# Aldoc (Fructose-bisphosphate aldolase C), Mus musculus [P05063] (entries 1 to 199 of 398)

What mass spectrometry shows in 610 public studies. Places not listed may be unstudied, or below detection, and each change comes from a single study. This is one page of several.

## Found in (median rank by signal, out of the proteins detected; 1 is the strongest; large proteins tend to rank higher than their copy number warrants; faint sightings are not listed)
hippocampal slice culture [no. 17 of 1800 (1 study)]
Purkinje cells [no. 21 of 2600 (1 study)]
cortical GFP-negative cells [no. 26 of 3900 (2 studies, 9 to 43)]
midbrain [no. 30 of 5100 (1 study)]
suprachiasmatic nucleus [no. 19 of 1500 (1 study)]
spinal cord [no. 29 of 3300 (6 studies, 22 to 75)]
cerebellum [no. 34 of 3400 (13 studies, middle half 27 to 38)]
thalamus [no. 48 of 5200 (2 studies, 35 to 60)]
brainstem [no. 49 of 5000 (2 studies, 27 to 71)]
spinal cord stem cell cultures [no. 54 of 4900 (1 study)]
medial forebrain bundle [no. 30 of 1500 (1 study)]
cortico-hippocampal neurons [no. 53 of 3800 (1 study)]
olfactory bulb [no. 59 of 3600 (3 studies, 45 to 120)]
ventral mesencephalon [no. 38 of 1500 (1 study)]
cortex [no. 55 of 2500 (5 studies, 31 to 100)]
corpus callosum [no. 86 of 5100 (2 studies, 56 to 120)]
cortical cultures (Mus musculus with Human alphaherpesvirus 1) [no. 77 of 4100 (1 study)]
RAW264.7 cells (Mus musculus with Streptococcus suis) [no. 68 of 2800 (1 study)]
frontal cortex [no. 84 of 4200 (3 studies, 65 to 96)]
striatum [no. 93 of 4700 (11 studies, middle half 92 to 120)]
brain [no. 92 of 4400 (47 studies, middle half 56 to 130)]
forebrain [no. 97 of 4700 (2 studies, 49 to 140)]
neural retina [no. 110 of 6200 (2 studies, 92 to 140)]
neural stem cells [no. 92 of 4000 (3 studies, 30 to 1400)]
hypothalamus [no. 91 of 3600 (8 studies, middle half 66 to 110)]
motor cortex [no. 70 of 2100 (1 study)]
cerebral cortex [no. 100 of 4400 (16 studies, middle half 73 to 170)]
hippocampus [no. 99 of 4100 (49 studies, middle half 72 to 140)]
lens fiber cells [no. 79 of 2300 (1 study)]
caudate putamen [no. 65 of 1500 (1 study)]
prefrontal cortex [no. 130 of 5600 (4 studies, 100 to 240)]
blood myeloid cells [no. 140 of 6000 (1 study)]
retina [no. 100 of 3000 (16 studies, middle half 79 to 130)]
nucleus accumbens [no. 78 of 1700 (4 studies, 57 to 180)]
neocortex [no. 140 of 5100 (1 study)]
ventral tegmental area [no. 120 of 3200 (1 study)]
hippocampal neurons [no. 180 of 7300 (2 studies, 76 to 290)]
cortical neurons (Mus musculus with West Nile virus) [no. 150 of 4800 (1 study)]
dentate gyrus [no. 140 of 3800 (2 studies, 85 to 200)]
forebrain excitatory neurons [no. 160 of 4700 (1 study)]
astrocytes [no. 200 of 6800 (2 studies, 8 to 400)]
MIN6 cells [no. 240 of 8300 (1 study)]
pancreatic cancer organoids [no. 200 of 5100 (1 study)]
peripheral nerve [no. 150 of 2900 (1 study)]
hippocampal CA pyramidal cell layer [no. 180 of 3800 (1 study)]
Hepa 1-6 cells [no. 260 of 7800 (1 study)]
cortical cultures [no. 150 of 2700 (2 studies, 76 to 230)]
dentate gyrus granule cell layer [no. 180 of 3700 (1 study)]
mixed forebrain culture [no. 190 of 3300 (1 study)]
medial prefrontal cortex [no. 160 of 2400 (1 study)]
embryonic cerebral cortex [no. 280 of 6200 (2 studies, 210 to 340)]
quadriceps muscle [no. 230 of 4000 (1 study)]
rod photoreceptors [no. 120 of 1100 (1 study)]
hematopoietic progenitor cells [no. 340 of 6600 (1 study)]
brown adipose tissue [no. 320 of 5400 (4 studies, 150 to 1700)]
brain interstitial fluid [no. 110 of 510 (1 study)]
cortical astrocytes [no. 310 of 3900 (2 studies, 27 to 590)]
cone photoreceptors [no. 170 of 1100 (1 study)]
RAW264.7 cells [no. 360 of 4900 (5 studies, 120 to 620)]
cortical neurons [no. 360 of 4900 (9 studies, middle half 120 to 1400)]
cortical projection neurons [no. 200 of 1400 (1 study)]
dorsal root ganglion [no. 470 of 7900 (3 studies, 460 to 620)]
neural progenitor cells [no. 260 of 2400 (3 studies, 160 to 1600)]
PMJ2-R cells [no. 100 of 370 (1 study)]
nucleus pulposus [no. 360 of 4300 (1 study)]
circle of Willis [no. 350 of 4000 (1 study)]
BV-2 cells [no. 440 of 6000 (5 studies, 360 to 1500)]
macrophages [no. 440 of 5500 (2 studies, 350 to 540)]
γδT17 cells [no. 480 of 6100 (1 study)]
immortalized macrophages [no. 360 of 3400 (2 studies, 130 to 600)]
BMA3.1A7 cells [no. 480 of 5500 (1 study)]
somatosensory cortex [no. 110 of 250 (1 study)]
visceral adipose tissue [no. 570 of 6300 (2 studies, 160 to 980)]
spinal cord neural stem cells [no. 540 of 5400 (1 study)]
immortalized bone marrow-derived macrophages [no. 500 of 4400 (5 studies, 200 to 570)]
CGR8 cells [no. 590 of 6000 (1 study)]
pluripotent stem cells [no. 640 of 7000 (1 study)]
hippocampal graft (Homo sapiens with Mus musculus) [no. 670 of 7600 (1 study)]
activated splenocytes [no. 550 of 5000 (1 study)]
cerebral microvessels [no. 380 of 2300 (1 study)]
lung fibroblasts [no. 670 of 7100 (1 study)]
bone marrow-derived dendritic cells (Mus musculus with Murine coronavirus) [no. 400 of 2600 (1 study)]
Hoxb8-derived macrophages [no. 570 of 5100 (2 studies, 540 to 610)]
IMG microglial cells [no. 710 of 7700 (2 studies, 630 to 790)]
cornea (Mus musculus with Homo sapiens) [no. 240 of 830 (1 study)]
skeletal muscle [no. 480 of 3300 (5 studies, 22 to 4000)]
induced regulatory T cells [no. 530 of 3800 (1 study)]
subcutaneous adipose tissue [no. 680 of 6200 (2 studies, 180 to 1200)]
Th2 cells [no. 740 of 7200 (2 studies, 730 to 760)]
cerebrospinal fluid [no. 260 of 900 (8 studies, middle half 230 to 320)]
cytotoxic T cells [no. 740 of 6600 (5 studies, 190 to 2300)]
bone marrow-derived dendritic cells [no. 500 of 2900 (2 studies, 440 to 560)]
primary neurons [no. 680 of 5000 (2 studies, 160 to 1200)]
pancreas [no. 870 of 7400 (2 studies, 770 to 970)]
brain endothelial cells [no. 670 of 4300 (5 studies, 340 to 890)]
J774A.1 cells [no. 820 of 5900 (1 study)]
sciatic nerve [no. 810 of 5500 (6 studies, 140 to 1400)]
cochlea [no. 400 of 1300 (1 study)]
lung tumor [no. 830 of 5000 (2 studies, 690 to 970)]
spinal cord macrophages [no. 1100 of 8400 (1 study)]
spermatogonia [no. 940 of 5900 (2 studies, 870 to 1000)]
alveolar macrophages [no. 790 of 4000 (1 study)]
cancer-associated fibroblasts [no. 940 of 5500 (1 study)]
CD4+ T cells [no. 1100 of 7100 (5 studies, 540 to 4800)]
inhibitory forebrain neurons [no. 820 of 3800 (1 study)]
cultured hippocampal neurons [no. 940 of 4400 (1 study)]
N9 microglia [no. 1100 of 6300 (1 study)]
activated T cells [no. 690 of 2300 (1 study)]
seminal vesicle [no. 340 of 560 (1 study)]
mini-oocytes [no. 1100 of 6000 (1 study)]
bone marrow-derived macrophages (Mus musculus with Mycobacterium avium) [no. 700 of 2100 (1 study)]
spermatocytes [no. 1300 of 7000 (1 study)]
microglia [no. 1200 of 5600 (10 studies, middle half 790 to 1500)]
B16 cells [no. 1200 of 5600 (1 study)]
LM3 cells [no. 1200 of 5800 (1 study)]
Th17 cells [no. 1100 of 4600 (2 studies, 360 to 1800)]
mast cells [no. 1400 of 6600 (1 study)]
right ventricle [no. 1200 of 4600 (3 studies, 680 to 2100)]
bone marrow-derived macrophages [no. 1000 of 3600 (13 studies, middle half 840 to 1300)]
intestinal crypts [no. 1100 of 4100 (1 study)]
lymph node T cells [no. 1500 of 7000 (1 study)]
gastruloids [no. 1300 of 5000 (1 study)]
right atrium [no. 1400 of 5500 (2 studies, 690 to 2000)]
blood plasma [no. 900 of 2400 (1 study)]
MutuDC cells [no. 1600 of 6400 (1 study)]
tear fluid [no. 700 of 1300 (2 studies, 680 to 730)]
osteoclasts [no. 1100 of 3400 (1 study)]
fetal liver HSPCs [no. 1100 of 3300 (1 study)]
oocytes [no. 1400 of 4800 (2 studies, 1000 to 1800)]
cardiomyocytes [no. 1500 of 5800 (2 studies, 140 to 2900)]
intestinal organoids [no. 1400 of 4600 (3 studies, 1300 to 1900)]
left atrium [no. 1500 of 5300 (2 studies, 1100 to 1900)]
large intestine [no. 1800 of 7300 (1 study)]
T-cell blasts [no. 1400 of 4100 (1 study)]
MH22a cells [no. 1700 of 6300 (1 study)]
sublingual gland [no. 1300 of 3900 (1 study)]
retinal progenitor cells [no. 1600 of 4700 (1 study)]
paw skin [no. 1900 of 6900 (2 studies, 1800 to 2100)]
dorsal root ganglion macrophages [no. 1000 of 1900 (1 study)]
hepatocytes [no. 1900 of 5400 (2 studies, 1800 to 1900)]
colonic mucus [no. 980 of 1500 (1 study)]
CD8+ T cells [no. 2000 of 6200 (12 studies, middle half 720 to 2900)]
type II pneumocytes [no. 1100 of 1600 (1 study)]
distal colon [no. 2100 of 6000 (1 study)]
ear dermis [no. 1200 of 2000 (1 study)]
liver [no. 2000 of 5100 (67 studies, middle half 1600 to 2500)]
mIMCD3 cells [no. 2100 of 5500 (1 study)]
colon (Mus musculus with Citrobacter rodentium) [no. 1900 of 4700 (1 study)]
left ventricle [no. 1400 of 2400 (3 studies, 630 to 2400)]
cultured microglia [no. 2400 of 7000 (1 study)]
sperm [no. 2000 of 4600 (2 studies, 1500 to 2500)]
RIL-175 cells [no. 1300 of 1900 (1 study)]
NSC-34 cells [no. 2400 of 6300 (1 study)]
pancreatic epithelial cells [no. 2200 of 5400 (1 study)]
MEF cells [no. 2200 of 5100 (1 study)]
reprogrammed hepatocytes [no. 1900 of 3800 (1 study)]
testis [no. 2500 of 6600 (6 studies, 1600 to 3200)]
intestine [no. 2000 of 4500 (3 studies, 1400 to 3900)]
kidney [no. 2300 of 5700 (15 studies, middle half 1800 to 3000)]
round spermatids [no. 2400 of 6100 (2 studies, 1100 to 3700)]
preosteoclasts [no. 2300 of 5600 (1 study)]
proximal colon [no. 2400 of 5900 (1 study)]
B16-F10 cells [no. 2700 of 7400 (1 study)]
kidney (Mus musculus with Mouse kidney parvovirus) [no. 1500 of 2100 (1 study)]
pulmonary artery smooth muscle cells [no. 1500 of 2200 (1 study)]
embryo [no. 2500 of 5400 (2 studies, 1100 to 3800)]
B cells [no. 2600 of 6000 (3 studies, 2200 to 4100)]
primary hepatocytes [no. 2400 of 4900 (2 studies, 2200 to 2600)]
submandibular gland [no. 2200 of 3900 (1 study)]
skin [no. 2600 of 5400 (2 studies, 1800 to 3400)]
late 2-cell embryo [no. 2600 of 5200 (2 studies, 2400 to 2800)]
saliva [no. 1900 of 2700 (1 study)]
muscle [no. 2100 of 3500 (1 study)]
late 1-cell embryo [no. 2700 of 5200 (2 studies, 2500 to 2900)]
glomerulus [no. 2900 of 6100 (3 studies, 1300 to 4100)]
colon epithelial cells [no. 3300 of 7700 (1 study)]
prostate [no. 2100 of 3100 (2 studies, 2000 to 2200)]
pericytes [no. 2700 of 5000 (1 study)]
colon [no. 2600 of 4800 (7 studies, 1100 to 6700)]
forepaw [no. 2300 of 3500 (1 study)]
activated B cells [no. 3400 of 7800 (2 studies, 2800 to 4000)]
embryonic stem cells [no. 2700 of 5000 (14 studies, middle half 2100 to 3100)]
MII oocytes [no. 2800 of 5200 (2 studies, 2600 to 3000)]
jejunum [no. 2900 of 5400 (3 studies, 2500 to 5100)]
epididymal white adipose tissue [no. 2600 of 4400 (1 study)]
stomach [no. 3500 of 7700 (3 studies, 3100 to 3700)]
cecum [no. 2600 of 4200 (1 study)]
cardiac outflow tract [no. 3200 of 6200 (1 study)]
lung [no. 3400 of 7000 (7 studies, 2400 to 5600)]
pancreatic islets [no. 3800 of 8400 (3 studies, 2100 to 4500)]
full-grown oocytes [no. 2700 of 4200 (1 study)]
spleen B cells [no. 3200 of 5900 (2 studies, 2800 to 3600)]
AML cells [no. 3200 of 5600 (1 study)]
kidney tubules [no. 3400 of 6600 (1 study)]
small intestine [no. 3300 of 6000 (2 studies, 2200 to 4400)]
posterior presomitic mesoderm [no. 3700 of 7400 (1 study)]
iKras PDAC cells [no. 3100 of 5100 (1 study)]
ileum [no. 3500 of 6100 (1 study)]
embryo head [no. 3900 of 7400 (1 study)]